MSF3.15 (Signal recognition particle receptor subunit beta) in Arabidopsis thaliana [A0A1P8AY88]

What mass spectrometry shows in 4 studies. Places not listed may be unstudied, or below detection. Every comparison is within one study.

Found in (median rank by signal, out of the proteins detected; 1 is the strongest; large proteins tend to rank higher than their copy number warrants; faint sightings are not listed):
seed  #2300 of 7800 (1 study)
whole plant  #3400 of 10000 (1 study)
seedling  #4400 of 6800 (1 study)

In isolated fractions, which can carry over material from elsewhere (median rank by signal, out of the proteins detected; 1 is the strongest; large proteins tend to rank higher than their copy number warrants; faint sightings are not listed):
seed, polysomes  #1100 of 5300 (1 study)